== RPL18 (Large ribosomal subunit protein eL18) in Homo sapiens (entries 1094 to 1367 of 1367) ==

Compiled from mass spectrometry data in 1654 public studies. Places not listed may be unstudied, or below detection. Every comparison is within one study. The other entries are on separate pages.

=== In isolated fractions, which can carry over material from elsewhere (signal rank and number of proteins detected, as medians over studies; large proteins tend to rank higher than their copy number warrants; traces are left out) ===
  U937 cells, culture medium: no. 350 of 2100 (1 study)
  HEK293 cells, soluble fraction: no. 500 of 4300 (1 study)
  Jurkat cells, nucleus: no. 340 of 1900 (1 study)
  MCF10A cells, extracellular vesicles: no. 350 of 2100 (1 study)
  trophectoderm stem cells, extracellular vesicles: no. 370 of 2300 (1 study)
  CD4+ T cells, extracellular vesicles: no. 250 of 1000 (1 study)
  MRC-5 cells, extracellular vesicles: no. 220 of 830 (1 study)
  K562 cells, SMA-resistant membranes: no. 210 of 710 (1 study)
  Caco-2 cells, culture medium: no. 350 of 2000 (1 study)
  MCF7 cells, membrane and organelle fraction: no. 340 of 1800 (1 study)
  HAP1 cells, nucleus: no. 390 of 2400 (1 study)
  HEK293 cells, mitochondria: no. 440 of 3100 (6 studies, 41 to 700)
  Huh7 cells, nucleus: no. 520 of 4200 (1 study)
  adipocytes, mitochondria: no. 360 of 2000 (1 study)
  SHEP21N cells, membranes: no. 470 of 3200 (1 study)
  lung, extracellular vesicles: no. 350 of 1800 (1 study)
  circulating angiogenic cells, culture medium: no. 280 of 1100 (1 study)
  RPE-1 cells, cell-derived extracellular matrix: no. 300 of 1200 (1 study)
  lung, soluble fraction: no. 420 of 2300 (1 study)
  HEK293T cells, lysosomes: no. 460 of 2700 (1 study)
  ascites, extracellular vesicles: no. 350 of 1600 (2 studies, 300 to 410)
  PANC-1 cells, cell surface: no. 350 of 1400 (1 study)
  HEK293T cells, FUS droplets: no. 460 of 2400 (1 study)
  pancreatic cancer cells, culture medium: no. 350 of 1300 (1 study)
  skin, amyloid fibril extract: no. 420 of 1900 (1 study)
  liver, RIPA-insoluble fraction: no. 390 of 1600 (1 study)
  U2OS cells, mitochondria: no. 460 of 2100 (1 study)
  SH-SY5Y cells, mitochondria: no. 550 of 3000 (1 study)
  pancreatic cancer cell lines, nucleus: no. 530 of 2800 (1 study)
  HD-MB03 cells, nucleus: no. 470 of 2200 (1 study)
  ARPE-19 cells, extracellular vesicles: no. 420 of 1700 (1 study)
  pancreatic stellate cells, culture medium: no. 470 of 2100 (1 study)
  retina, extracellular vesicles: no. 370 of 1300 (1 study)
  COLO 205 cells, extracellular vesicles: no. 480 of 2100 (1 study)
  RPE1 cells, chromatin: no. 710 of 4600 (1 study)
  Caco-2 cells, membranes: no. 550 of 2600 (1 study)
  SW480 cells, culture medium: no. 770 of 5100 (1 study)
  fetal cortex cerebroids, cellular CHAPS-soluble fraction: no. 580 of 2700 (1 study)
  retina, lysis buffer extract: no. 740 of 4400 (1 study)
  SiHa cells, cytoplasm: no. 530 of 2200 (1 study)
  induced pluripotent stem cells, culture medium: no. 460 of 1600 (1 study)
  KM12L4a cells, culture medium: no. 610 of 2700 (1 study)
  colorectal cancer organoids, culture medium: no. 710 of 3700 (1 study)
  3D bone model, culture medium: no. 570 of 2300 (1 study)
  HUVEC, extracellular matrix deposit: no. 490 of 1700 (1 study)
  MOLM-13 cells, mitochondria: no. 560 of 2100 (1 study)
  breast adipose tissue, extracellular vesicles: no. 590 of 2300 (1 study)
  colorectal cancer cell lines, culture medium: no. 820 of 4100 (1 study)
  mesenchymal stromal cells, extracellular vesicles: no. 600 of 2200 (1 study)
  MEG-01 cells, secretome: no. 640 of 2300 (1 study)
  iPSC-derived cortical neurons, insoluble fraction: no. 770 of 3200 (1 study)
  A549 cells, culture medium: no. 730 of 2900 (2 studies, 380 to 1100)
  cancer-associated fibroblasts, culture medium: no. 870 of 4100 (1 study)
  pancreatic cancer cell lines, culture medium: no. 890 of 4100 (1 study)
  Man-13 embryonic stem cells, culture medium: no. 660 of 2300 (1 study)
  LNCaP cells, extracellular vesicles: no. 860 of 3800 (1 study)
  K562 cells, lysosomal insoluble fraction: no. 850 of 3600 (1 study)
  HBEC34-KT cells, culture medium: no. 1000 of 5000 (1 study)
  K562 cells, lysosomes: no. 920 of 3700 (1 study)
  fibroblasts, nucleus: no. 1200 of 6600 (1 study)
  K562 cells, mitochondria: no. 850 of 3100 (1 study)
  pancreatic cancer cell lines, cell surface: no. 910 of 3600 (1 study)
  lung cancer cell lines, culture medium: no. 980 of 4100 (1 study)
  white matter, extracellular vesicles: no. 900 of 3500 (1 study)
  fibroblasts, nucleus (Homo sapiens with Murine respirovirus): no. 1300 of 6600 (1 study)
  K562 cells, NP-40-soluble fraction: no. 1200 of 5400 (1 study)
  angular gyrus, Sarkosyl-soluble fraction: no. 1200 of 4000 (1 study)
  retinal pigment epithelium, mitochondria-enriched fraction: no. 1200 of 4100 (1 study)
  spinal cord, synaptoneurosomes: no. 1500 of 5500 (1 study)
  angular gyrus, sarkosyl-insoluble fraction: no. 2200 of 7500 (1 study)

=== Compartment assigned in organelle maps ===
  ribosome: U2OS cells, THP-1 cells, iNeurons, CFBE41o- cells

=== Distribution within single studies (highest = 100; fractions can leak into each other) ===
  thyroid cancer cells 100, stomach cancer cell lines 80, central nervous system cancer cell lines 78, kidney cancer cell lines 76, down to autonomic ganglia cancer cell lines 31
  induced pluripotent stem cells 100, cortical neurons 41, neural progenitor cells 39
  RKO cells 100, induced pluripotent stem cells 78, HT-29 cells 42
  BEL-1 cells cell surface 100, KOPN-8 cells cell surface 84, BV-173 cells cell surface 48, RS4;11 cells cell surface 40, down to TOM-1 cells cell surface 26
  epidermis 100, stratum corneum 64, subcutis 27, dermis 15
  SD-1 cells 100, SIG-M5 cells 89, HEL92.1.7 cells 83, MOLM-13 cells 80, down to Mono-Mac-6 cells 42
  SU.86.86 cells 100, KYSE-270 cells 42, COR-L24 cells 38, TT cells 34
  cerebral cortex 100, medial ganglionic eminence 95, lateral ganglionic eminence 62, striatum 59, down to dorsal subventricular zone 37
  fractions of trophectoderm stem cells: nanovesicles 100, whole 56, extracellular vesicles 21
  PLC/PRF/5 cells 100, HuH-6 cells 91, HLF cells 89, HepG2 cells 86, down to SNU-387 cells 33
  MIA PaCa-2 cells 100, SW1990 cells 79, AsPC-1 cells 69, Panc 10.05 cells 63, down to HPAC cells 29
  PLC/PRF/5 cells 100, Huh-6 cells 91, PH5CH-LTm cells 90, PH5CM-LTb1 cells 89, down to SNU-387 cells 33
  pancreatic stellate cells 100, PANC-1 and stellate cell co-culture 11, PANC-1 cells 10
  pancreatic stellate cells 100, PANC-1 cells 28, PANC-1 and stellate cell co-culture 21
  bone marrow reticulocytes 100, reticulocytes 2
  fractions of DiFi cells: non-vesicular fraction 100, heavy extracellular vesicles 28
  fractions of HEK293T cells: microsomes 100, REEP5-positive ER membrane vesicles 25, whole 21
  fractions of HEK293T cells: microsomes 100, SEC61b-positive ER membrane vesicles 27, whole 18
  fractions of MDA-MB-231 cells: blebbisomes 100, small extracellular vesicles 71, large extracellular vesicles 49, motile vesicles 40

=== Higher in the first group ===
  human 22Rv1 prostate cancer cells | PeS-9 (4 µM, 48 h) vs DMSO vehicle | 2.8-fold (n=3)
  human A375 melanoma cells | riboflavin-deficient vs 1 µM riboflavin medium, 144 h | 1.7-fold (n=5)
  immortalized fetal human astrocytes (SV40) | interferon-gamma vs untreated | 1.8-fold (n=3)
  primary B cells isolated from human peripheral blood and cultured | EBV infection (2 days) vs uninfected | 1.4-fold (n=3)
  primary B cells isolated from human peripheral blood and cultured | EBV infection (4 days) vs uninfected | 1.6-fold (n=3)
  primary B cells isolated from human peripheral blood and cultured | EBV infection (7 days) vs uninfected | 1.5-fold (n=3)
  primary B cells isolated from human peripheral blood and cultured | EBV infection (14 days) vs uninfected | 1.4-fold (n=3)
  primary B cells isolated from human peripheral blood and cultured | EBV infection (28 days) vs uninfected | 1.4-fold (n=3)
  neutrophils isolated from fresh blood of women | metastatic triple-negative breast cancer vs healthy donors | 2-fold (n=10)
  large extracellular vesicles isolated from blood plasma of healthy adults | 7 days storage vs immediate processing, citrate tube | 4.5-fold (n=3)
  human bone marrow reticulocytes vs human circulating reticulocytes isolated from peripheral blood | bone marrow (immature) reticulocytes vs circulating reticulocytes | 35-fold (n=4)
  extracellular vesicles isolated from the interstitium of human colon tissue | colon tumour vs non-tumour mucosa | 2.4-fold (n=10)
  human HEK293T cells | MG132 vs DMSO in cysteine-free medium | 2-fold (n=4)
  immature hepatocytes (day 16 of differentiation) derived from human embryonic stem cells | HNF4A DNA-binding domain deletion vs wild type, at day 16 | 1.9-fold (n=4)
  human HT-29 colorectal adenocarcinoma cells | 25 µM mitragynine (24 h) vs DMSO vehicle | 1.6-fold (n=5)
  human HT-29 colorectal adenocarcinoma cells | 50 µM mitragynine (24 h) vs DMSO vehicle | 2-fold (n=5)
  human Huh7.5 hepatoma cells transduced with lentivirus | Zika virus infection vs mock, in empty-vector control cells | 1.5-fold (n=4)
  small extracellular vesicles from the supernatant of human iPSC-derived astrocytes | JC polyomavirus infection (day 14) vs mock infection | 2.2-fold (n=4)
  small extracellular vesicles from the supernatant of human iPSC-derived astrocytes | JC polyomavirus infection (day 21) vs mock infection | 2.8-fold (n=4)
  NP-40-soluble proteins of human K562 cells | heat shock (2 h recovery) vs mock shock | 1.3-fold (n=3)
  RIPA-insoluble protein fraction of human liver tissue | severe alcohol-related hepatitis vs healthy liver | 2.2-fold (n=11)
  airway cells laser-microdissected from human lung tissue sections | fibrotic uninvolved airways vs non-fibrotic control airways | 1.7-fold (n=6)
  airway cells laser-microdissected from human lung tissue sections | fibrotic honeycomb airways vs non-fibrotic control airways | 1.7-fold (n=6)
  monocyte-derived myeloid cells from healthy human blood donors vs monocytes from healthy human blood donors | M1 macrophages vs monocytes | 1.9-fold (n=3)
  monocyte-derived myeloid cells from healthy human blood donors vs monocytes from healthy human blood donors | M2 macrophages vs monocytes | 1.9-fold (n=3)
  WHO grade I meningioma tumour tissue from patients | formalin-fixed paraffin-embedded vs fresh frozen preservation | 2.9-fold (n=8)
  mitochondria isolated from human MOLM-13 Cas9-expressing leukemia cells | COX4I1 sgRNA vs control sgRNA | 1.3-fold (n=3)
  primary human myotubes differentiated in culture from skeletal muscle myoblasts in serum-free medium | IGF1 supplementation vs none, day 3 of differentiation | 1.5-fold (n=4)
  conditioned medium of human pancreatic stellate cells | SHP099 vs DMSO | 1.6-fold (n=3)
  human induced pluripotent stem cell-derived retinal pigment epithelium monolayers | 12 h after enzymatic dissociation vs undissociated monolayer | 1.3-fold (n=3)
  human induced pluripotent stem cell-derived retinal pigment epithelium monolayers | 48 h after enzymatic dissociation vs undissociated monolayer | 1.8-fold (n=3)
  skin biopsies of human volunteers and psoriasis patients | psoriatic lesional skin vs healthy skin | 1.7-fold (n=5)
  skin biopsies of human volunteers and psoriasis patients | lesional vs normally looking skin of psoriasis patients | 1.7-fold (n=5)
  human thymus tissue | type B3 thymoma vs type A thymoma | 1.8-fold (n=5)
  XRNAX interphase extracts from KSHV-infected human TREx-BCBL1-RTA cells | lytic reactivation vs latent, both UV-crosslinked | 2.3-fold (n=2)
  human U937 promonocytic cells | prostratin vs untreated | 1.3-fold (n=3)

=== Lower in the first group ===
  extracellular vesicles isolated from human amniotic fluid | term vs second trimester gestation | 2.6-fold (n=6)
  sorted CD14++CD16- classical blood monocytes of adults | ARDS vs healthy control | 1.8-fold (n=4)
  brain organoids derived from human induced pluripotent stem cells | prototypic OROV BeAn infection vs mock | 2.9-fold (n=3)
  brain organoids derived from human induced pluripotent stem cells | novel reassortant OROV infection vs mock | 2.4-fold (n=3)
  human BT-549 breast cancer cells vs human MCF-10A breast epithelial cells | BT-549 triple-negative breast cancer cells vs non-tumorigenic MCF-10A cells | 1.5-fold (n=9)
  chronically stimulated human primary CD8+ T cells expanded in culture | TWS119 (7 µmol/L) vs DMSO | 3.2-fold (n=3)
  human cerebral organoids derived from stem cells | day 43 vs day 0 of differentiation | 1.6-fold (n=4)
  human cerebral organoids derived from stem cells | day 70 vs day 0 of differentiation | 2.2-fold (n=4)
  human cerebral organoids derived from stem cells | day 120 vs day 0 of differentiation | 2-fold (n=4)
  conditioned basal media from primary human coronary artery smooth muscle cells | wild-type anastellin (30 µM, 24 h) vs untreated | quantified only in control (n=3)
  10-week cortical organoids differentiated from human induced pluripotent stem cells vs human induced pluripotent stem cells (UCLiOO017-A-1 line) | cortical organoids (IDMA medium) vs undifferentiated iPSCs | 3.8-fold (n=3)
  10-week cortical organoids differentiated from human induced pluripotent stem cells vs human induced pluripotent stem cells (UCLiOO017-A-1 line) | cortical organoids (BrainPhys medium) vs undifferentiated iPSCs | 2.5-fold (n=3)
  cultured human cells | FBL knockdown vs scrambled control, 96 h | 1.4-fold (n=3)
  human neural stem cells differentiated in culture for 14 days vs human neural stem cells in culture | 14 days of differentiation (PBS) vs undifferentiated | 1.6-fold (n=3)
  human neocortex-derived neuroepithelial stem cell cultures | 30 days of differentiation vs undifferentiated stem cells | 1.9-fold (n=3)
  human neocortex-derived neuroepithelial stem cell cultures | 60 days of differentiation vs undifferentiated stem cells | 1.7-fold (n=3)
  human neocortex-derived neuroepithelial stem cell cultures | 90 days of differentiation vs undifferentiated stem cells | 2.5-fold (n=3)
  human neocortex-derived neuroepithelial stem cell cultures | 120 days of differentiation vs undifferentiated stem cells | 1.6-fold (n=2)
  embryoid bodies differentiated from human hi12 iPSCs vs human hi12 induced pluripotent stem cells | embryoid bodies vs iPSCs | 1.4-fold (n=3)
  embryoid bodies differentiated from human H9 embryonic stem cells vs human H9 embryonic stem cells | embryoid body differentiation vs undifferentiated stem cells | 1.4-fold (n=3)
  embryoid bodies differentiated from human HS980 embryonic stem cells vs human HS980 embryonic stem cells | embryoid body differentiation vs undifferentiated stem cells | 1.3-fold (n=3)
  microdissected parenchymal regions of pancreas from pancreatic ductal adenocarcinoma patients | neoplastic parenchyma vs histologically healthy acinar parenchyma | 2.8-fold (n=9)
  human foreskin fibroblasts (HFF) | 10 uM niclosamide vs DMSO | 2.2-fold (n=3, technical repeats)
  human HaCaT keratinocyte cell line | UVA irradiation (24 h) vs unirradiated | 1.8-fold (n=5)
  human HCCLM3 hepatocellular carcinoma cells | TGFB1 (10 ng/mL, 48 h) vs untreated | 1.5-fold (n=3)
  crude chromatin fraction of human HEK293 cells | heat shock vs control | 1.6-fold (n=3)
  human HEK293 cells | MRPS31 knockout vs wild type | 1.6-fold (n=4)
  human HEK293T cells | chronic heat stress 39 °C for 4 days vs 37 °C, wild type | 1.5-fold (n=3)
  human HEK293T cells | chronic heat stress 39 °C for 4 days vs 37 °C, Hsp90α knockout | 1.5-fold (n=3)
  lysosomes purified from human HEK293T cells | LYSET knockout vs wild type | 1.6-fold (n=3)
  hepatic progenitor cells (day 9 of differentiation) derived from human embryonic stem cells | HNF4A DNA-binding domain deletion vs wild type, at day 9 | 1.6-fold (n=4)
  human hTERT RPE-1 retinal pigment epithelial cells | ionizing radiation-induced senescence vs proliferating cells | 1.6-fold (n=4)
  human Huh7 hepatoma cells | SARS-CoV infection (24 h) vs mock | 1.8-fold (n=3)
  human Huh7 hepatoma cells | SARS-CoV infection (48 h) vs mock | 1.8-fold (n=3)
  polysomes isolated from human Huh7 cells | poliovirus (3 h) vs mock | 1.7-fold (n=3)
  polysomes isolated from human Huh7 cells | poliovirus (4 h) vs mock | 1.7-fold (n=3)
  human imBMEP-A immortalized bone marrow erythroid progenitor cells | day 7 vs day 0 of differentiation | 2.1-fold (n=8)
  induced hepatocytes differentiated from human iPSCs in culture vs human induced pluripotent stem cells | induced hepatocytes vs iPSCs, both control | 1.9-fold (n=5)
  human iPSC-derived NGN2-induced glutamatergic neurons | differentiation time point 10 vs time point 1 | 2.1-fold (n=2)
  H9 human embryonic stem cells differentiating into induced neurons by NGN2 induction | day 4 vs day 0 of neuronal differentiation | 1.6-fold (n=2)
  H9 human embryonic stem cells differentiating into induced neurons by NGN2 induction | day 6 vs day 0 of neuronal differentiation | 1.8-fold (n=2)
  H9 human embryonic stem cells differentiating into induced neurons by NGN2 induction | day 8 vs day 0 of neuronal differentiation | 2-fold (n=2)
  H9 human embryonic stem cells differentiating into induced neurons by NGN2 induction | day 10 vs day 0 of neuronal differentiation | 2-fold (n=2)
  H9 human embryonic stem cells differentiating into induced neurons by NGN2 induction | day 12 vs day 0 of neuronal differentiation | 2.1-fold (n=2)
  human iPSC-derived NGN2-induced glial-free excitatory neurons (igNeurons) differentiated from iPSCs | 9 days of differentiation vs undifferentiated iPSCs | 4.5-fold (n=3)
  human iPSC-derived NGN2-induced glial-free excitatory neurons (igNeurons) differentiated from iPSCs | day 40 neurons vs undifferentiated iPSCs | 9.6-fold (n=3)
  human iPSC-derived cells carrying doxycycline-inducible NGN2, cultured feeder-free | day 7 of neuronal induction vs undifferentiated iPSCs | 1.9-fold (n=3)
  human iPSC-derived cells carrying doxycycline-inducible NGN2, cultured feeder-free | day 14 of neuronal induction vs undifferentiated iPSCs | 1.7-fold (n=3)
  human induced pluripotent stem cells 201B7 vs human dermal fibroblasts HDF1388 in culture | iPSC 201B7 vs parental dermal fibroblasts | 1.8-fold (n=3)
  human iPSC-derived cardiomyocytes | day 60 vs day 5 of maturation, cTnC D65A mutant | 2.4-fold (n=3)
  human induced pluripotent stem cells differentiated into keratinocytes in culture | day 17 of differentiation vs day 0 | 1.7-fold (n=5)
  human KOLF2.1J iPSCs differentiated into neurons in culture | day 7 of neuronal differentiation vs undifferentiated iPSCs | 2.6-fold (n=5)
  human KOLF2.1J iPSCs differentiated into neurons in culture | day 10 of neuronal differentiation vs undifferentiated iPSCs | 3.6-fold (n=5)
  human KOLF2.1J iPSCs differentiated into neurons in culture | day 14 of neuronal differentiation vs undifferentiated iPSCs | 4.1-fold (n=5)
  human KOLF2.1J iPSCs differentiated into neurons in culture | day 21 of neuronal differentiation vs undifferentiated iPSCs | 3.1-fold (n=5)
  human KOLF2.1J iPSCs differentiated into neurons in culture | day 28 of neuronal differentiation vs undifferentiated iPSCs | 3.1-fold (n=5)
  human NGN3-inducible iPSC-derived neurons (NGN3m line) differentiated in culture | day 5 vs day 0 of doxycycline-induced NGN3 differentiation | 2-fold (n=3)
  human Ff-I01 iPSCs differentiated into hepatocyte-like cells in 2D culture | day 7 of differentiation vs day 0 iPSCs | 2-fold (n=3)
  human Ff-I01 iPSCs differentiated into hepatocyte-like cells in 2D culture | day 9 of differentiation vs day 0 iPSCs | 1.9-fold (n=3)
  human Ff-I01 iPSCs differentiated into hepatocyte-like cells in 2D culture | day 11 of differentiation vs day 0 iPSCs | 1.6-fold (n=3)
  human Ff-I01 iPSCs differentiated into hepatocyte-like cells in 2D culture | day 13 of differentiation vs day 0 iPSCs | 1.6-fold (n=3)
  human jejunal enteroids derived from adult stem cells | apical-out suspension culture vs Matrigel culture, both in differentiation medium for 6 days | 2.3-fold (n=4)
  human K029A melanoma cells | pitavastatin (24 h) vs DMSO, in BRAF-inhibitor resistant cells | 1.3-fold (n=3)
  human K562 cells with SNORD127 gene inactivated | PMA vs untreated, in SNORD127-inactivated cells | 1.6-fold (n=3)
  immortalized human KM155C25 skeletal muscle satellite cells | differentiation day 3 (72 h) vs proliferating myoblasts (day -1) | 1.4-fold (n=3)
  immortalized human KM155C25 skeletal muscle satellite cells | differentiation day 4 (96 h) vs proliferating myoblasts (day -1) | 1.5-fold (n=3)
  human LUHMES cells differentiated towards neurons in culture | day 15 of differentiation vs day 0, wild type | 2.3-fold (n=3)
  human MCF-7 breast cancer cells FACS-sorted from 3D spheroids | co-culture with neural progenitor cells vs spheroids alone | 1.5-fold (n=4)
  human MDA-MB-231 breast cancer cells | palbociclib (7 days) vs DMSO, in serum-containing medium | 1.6-fold (n=2)
  serum-free culture medium of human MDA-MB-231 breast cancer cells | palbociclib (7 days) vs DMSO | 1.8-fold (n=3)
  human MDA-MB-231 breast cancer cells vs human MCF-10A breast epithelial cells | MDA-MB-231 triple-negative breast cancer cells vs non-tumorigenic MCF-10A cells | 1.7-fold (n=9)
  extracellular vesicles secreted by human MOLM-14 acute myeloid leukemia cells | 100 nM crenolanib vs DMSO control | 2.7-fold (n=3)
  extracellular vesicles secreted by human MOLM-14 acute myeloid leukemia cells | 10 nM crenolanib plus 50 nM HPI-1 vs DMSO control | 2.6-fold (n=3)
  human iPSC-derived patterned motor neurons | differentiation time point 10 vs time point 1 | 2.3-fold (n=2)
  conditioned medium of immortalized Duchenne muscular dystrophy human myotubes | TGFb1 (20 ng/ml, 5 h) vs untreated, both with control siRNA | 2.8-fold (n=3)
  neural progenitor cells differentiated from human induced pluripotent stem cells vs human induced pluripotent stem cells | neural progenitor cells vs pluripotent stem cells | 2.6-fold (n=6)
  3D neural stem cell spheroids derived from human SBAD2 iPSCs by neural induction vs human SBAD2 induced pluripotent stem cells | day 21 neural stem cells vs day 0 iPSCs | 7.8-fold (n=5)
  human neuroblastoma cells | CREB knockdown vs control | 1.7-fold (n=3)
  human high-grade serous ovarian cancer cells | MEK inhibitor (72 h) vs DMSO | 1.5-fold (n=3)
  formalin-fixed paraffin-embedded pancreas tissue from people | acinar cell carcinoma vs normal | 1.7-fold (n=9)
  formalin-fixed paraffin-embedded pancreas tissue from people | pancreatic ductal adenocarcinoma vs normal | 3.4-fold (n=9)
  human PaTu-8902 pancreatic cancer cells | 5 uM brequinar (24 h) vs DMSO | 1.3-fold (n=3)
  human PaTu-8902 pancreatic cancer cells | 500 nM brequinar (7 days) vs DMSO | 1.5-fold (n=3)
  human PaTu-8902 pancreatic cancer cells | 5 uM brequinar (7 days) vs DMSO | 2.2-fold (n=3)
  human PaTu-8988T pancreatic cancer cells | 5 uM brequinar (24 h) vs DMSO | 1.3-fold (n=3)
  human ReNcell neural stem cells differentiated into neurons | day 8 vs day 0 of neuronal induction, 2D culture | 1.4-fold (n=2)
  human ReNcell neural stem cells differentiated into neurons | day 18 vs day 0 of neuronal induction, 2D culture | 1.3-fold (n=2)
  human SH-SY5Y neuroblastoma cells | retinoic acid in 10% FBS for 6 days vs undifferentiated | 1.5-fold (n=3)
  human SH-SY5Y neuroblastoma cells | retinoic acid then retinoic acid plus TPA in 10% FBS for 6 days vs undifferentiated | 1.8-fold (n=3)
  human SH-SY5Y neuroblastoma cells | retinoic acid then retinoic acid plus TPA in 3% FBS for 6 days vs undifferentiated | 1.7-fold (n=3)
  full-thickness skin biopsies from leg wounds of healthy older adults | 2 days after wounding vs 1 day after wounding | 1.4-fold (n=14)
  sonicate fluid from arthroplasty components removed at revision surgery from people | periprosthetic joint infection vs non-infectious arthroplasty failure | 1.8-fold (n=24)
  patient-derived SU-DIPGXIII diffuse midline glioma cells | FB23-2 (8 µM, 24 h) vs DMSO | 2.3-fold (n=3)
  human SW620 colorectal cancer cells | oxaliplatin vs untreated, both with scramble siRNA | 3.5-fold (n=3)
  human SW620 colorectal cancer cells | oxaliplatin vs untreated, both with OGT knockdown | 3.8-fold (n=3)
  culture supernatant of human THP-1 cells | TNF plus cycloheximide (24 h) vs before treatment | 2-fold (n=4)
  culture supernatant of human U937 cells | IDN-6556 added to TNF plus Smac mimetic (7 h) | 1.9-fold (n=4)
  human U937 promonocytic cells | DON vs untreated | 1.5-fold (n=3)
  human U937 promonocytic cells | DON plus prostratin vs untreated | 1.4-fold (n=3)
  decalcified lumbar vertebral cancellous bone from human cadavers | osteoblastic vs osteolytic prostate cancer bone metastasis | 1.5-fold (n=14)
  human WPMY-1 prostate stromal cells | miR-141 overexpression vs scrambled control | 1.6-fold (n=3)

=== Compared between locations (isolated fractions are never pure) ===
  Homo sapiens extracellular vesicles | adipocyte-fraction EVs vs stromal vascular fraction EVs | 4.2-fold higher (n=11)
  Homo sapiens ascites | EV-rich SEC fraction vs bulk protein SEC fraction | 19-fold higher (n=12)
  extracellular vesicles isolated by density gradient from postmortem brain tissue of individuals with Alzheimer's disease | density fraction 8 vs fraction 1 | 2.9-fold higher (n=5)
  archival FFPE triple-negative breast cancer tissue, laser-microdissected cellular neighborhoods | immune-enriched vs tumor-enriched cellular neighborhood | 1.6-fold lower (n=4)
  Homo sapiens cardiac progenitor cells extracellular vesicles | P1 subpopulation vs unfractionated bulk sEVs | 2.6-fold lower (n=4)
  Homo sapiens cardiac progenitor cells extracellular vesicles | P2 subpopulation vs unfractionated bulk sEVs | 2.5-fold lower (n=4)
  Homo sapiens CD4+ T cells | nucleus vs cytosol, resting cells | 2-fold lower (n=3)
  Homo sapiens CD4+ T cells | membrane/organelle fraction vs cytosol, resting cells | 1.9-fold lower (n=3)
  Homo sapiens cultured cells | nucleus vs cytoplasm in mock-infected cells | 1.9-fold higher (n=4)
  conditioned medium of human DiFi colorectal cancer cells | supermeres vs extracellular vesicle pellet, 2D culture | quantified only in EV pellet 2D (n=3)
  conditioned medium of human DiFi colorectal cancer cells | exomeres vs extracellular vesicle pellet, 3D culture | 12-fold lower (n=3)
  conditioned medium of human DiFi colorectal cancer cells | supermeres vs extracellular vesicle pellet, 3D culture | quantified only in EV pellet 3D (n=3)
  conditioned medium of human DiFi colorectal cancer cells grown in a 3D hollow-fiber bioreactor | non-vesicular fraction vs small EVs | quantified only in Non-vesicular (n=4)
  laser-microdissected epithelial cells from human fallopian tube lesions and high-grade serous carcinoma | FOXJ1-positive vs FOXJ1-negative epithelium | 1.5-fold lower (n=25)
  human HEK293T cells expressing cleavable epitope-tagged REEP5 | microsomes vs cell lysate | 4.4-fold higher (n=3)
  human HEK293T cells expressing cleavable epitope-tagged SEC61b | microsomes vs cell lysate | 5.4-fold higher (n=3)
  Homo sapiens | HT-29 cells vs iPSCs | 1.9-fold lower (n=3)
  Homo sapiens | HUVECs vs iPSCs | 1.7-fold lower (n=3)
  Homo sapiens | KURAMOCHI vs NIHOVCAR3 cells | 1.5-fold lower (n=6)
  Homo sapiens | low-density vs normal-density neutrophils, both after surgery | 2.9-fold higher (n=4)
  extracellular vesicles from human MDA-MB-231 breast cancer cells | MoVes vs small EVs | 1.7-fold lower (n=3)
  Homo sapiens | islets vs exocrine tissue, non-pregnant | 2.5-fold lower (n=6)
  Homo sapiens | stroma vs tumor epithelium | 2.4-fold lower (n=15)
  Homo sapiens | PC3 vs 22RV1 cells, both vehicle controls in full medium | 2.3-fold higher (n=2)
  Homo sapiens prefrontal cortex | large EVs vs small EVs, both from non-demented controls | 24-fold lower (n=3, technical repeats)
  formalin-fixed paraffin-embedded mid-gestation human fetal brain tissue (14-16 gestational weeks) | spinal cord vs cerebral cortex | 2.7-fold lower (n=6)
  human SW480 colorectal cancer cells | small extracellular vesicles vs cell lysate | 3.6-fold lower (n=3)
  human SW480 colorectal cancer cells | large extracellular vesicles vs cell lysate | 3.2-fold lower (n=3)
  human SW620 colorectal cancer cells | small extracellular vesicles vs cell lysate | 15-fold lower (n=3)
  human SW620 colorectal cancer cells | large extracellular vesicles vs cell lysate | 5.6-fold lower (n=3)
  Homo sapiens trophectoderm stem cells | extracellular vesicles vs whole cell lysate | 2.2-fold lower (n=6)

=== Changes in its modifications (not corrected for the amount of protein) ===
  K30 ubiquitination (GlyGly-Lys) (Q07020): human A549-ACE2 cells | SARS-CoV-2 infection (24 h) vs mock | 2.3-fold lower (n=4)
  S130 phosphorylation (Q07020): human MIA PaCa-2 pancreatic cancer cells | MRTX1257 (24 h) vs DMSO | 1.5-fold lower (n=4)
  S130 phosphorylation (Q07020): human PANC-1 pancreatic carcinoma cells | vvDD-IL2 vaccinia virus infection vs mock | 1.9-fold lower (n=4)
  S130 phosphorylation (Q07020): human retinal pigment epithelial cells | USP7 inhibitor (2 h) vs untreated | 1.8-fold higher (n=3)
  S130 phosphorylation (Q07020): human retinal pigment epithelial cells | USP7 inhibitor (4 h) vs untreated | 3.1-fold higher (n=2)
  S130 phosphorylation (Q07020): human RPE-1 retinal pigment epithelial cells | kinase-dead DYRK1A(K188R)-SFB vs wild-type DYRK1A-SFB overexpression | 2.2-fold higher (n=4)
  S130 phosphorylation (Q07020): human SW837 colorectal cancer cells | MRTX1257 (24 h) vs DMSO | 1.3-fold lower (n=4)
  S130 phosphorylation (Q07020): human SW837 colorectal cancer cells | MRTX1257 (72 h) vs DMSO | 2.1-fold lower (n=4)
  S161 phosphorylation (Q07020): human OVCAR5 ovarian cancer cells | cisplatin for 24 h vs untreated, V5-CT45 cells | 14-fold higher (n=4)
  T136 phosphorylation (Q07020): human ML-1 cells | 10% serum (10 min) vs untreated | 2.6-fold lower (n=4)
  T158 phosphorylation (Q07020): human BL-2 Burkitt lymphoma cells | 30 min anti-IgM stimulation vs unstimulated, both with DMSO solvent | 1.5-fold lower (n=2)
  T158 phosphorylation (Q07020): human MIA PaCa-2 pancreatic cancer cells | MRTX1257 (24 h) vs DMSO | 1.4-fold lower (n=4)
  T158 phosphorylation (Q07020): human OVCAR5 ovarian cancer cells | cisplatin for 24 h vs untreated, V5-CT45 cells | 8.9-fold higher (n=4)
  T158 phosphorylation (Q07020): human pluripotent stem cells differentiating into cerebral organoids | 1 day vs 0 min of differentiation | 1.3-fold lower (n=4)
  T158 phosphorylation (Q07020): human pluripotent stem cells differentiating into cerebral organoids | 4 days vs 0 min of differentiation | 1.8-fold lower (n=4)
  T158 phosphorylation (Q07020): human pluripotent stem cells differentiating into cerebral organoids | 8 days vs 0 min of differentiation | 2.5-fold lower (n=4)